== Ribonucleoside-diphosphate reductase large chain (rnr-1), Neurospora crassa [Q9UW15] ==

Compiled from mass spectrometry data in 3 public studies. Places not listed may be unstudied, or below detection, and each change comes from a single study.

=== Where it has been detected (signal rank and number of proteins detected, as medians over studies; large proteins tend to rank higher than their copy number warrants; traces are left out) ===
mycelium | #590 of 3600 (1 study)
cultured cells | #580 of 3200 (2 studies, 490 to 660)
conidia | #810 of 3600 (1 study)